== GPX1 (Glutathione peroxidase-like peroxiredoxin 1) in Saccharomyces cerevisiae ==

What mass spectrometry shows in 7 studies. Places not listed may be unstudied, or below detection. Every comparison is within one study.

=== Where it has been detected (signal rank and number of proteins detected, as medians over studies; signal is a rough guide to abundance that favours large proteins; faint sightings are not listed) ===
- cultured cells	no. 2200 of 3700 (6 studies, 800 to 2300)

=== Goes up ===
- PSD1 overexpression import stress vs no stress [whole-cell lysates of W303 yeast expressing V5-Pdr3]: 1.5× (n=3)

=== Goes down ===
- 2 h recovery vs YPE growth, wild type [Saccharomyces cerevisiae cells]: 1.9× (n=3)
- pho81 deletion vs wild type, both under phosphate starvation [Saccharomyces cerevisiae W303-derived yeast cells]: 1.7× (n=3)